VGF – VGF nerve growth factor inducible, Macaca fascicularis

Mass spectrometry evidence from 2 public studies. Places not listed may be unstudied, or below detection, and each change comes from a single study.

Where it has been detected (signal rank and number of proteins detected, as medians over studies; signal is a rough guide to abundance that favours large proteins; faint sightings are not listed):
- spinal cord | rank 2900 of 5200 (1 study)
- cerebral cortex | rank 3200 of 5300 (1 study)

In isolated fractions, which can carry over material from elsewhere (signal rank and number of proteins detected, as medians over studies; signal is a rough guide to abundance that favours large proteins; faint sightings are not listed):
- cerebral cortex, synaptosomes | rank 1100 of 7900 (1 study)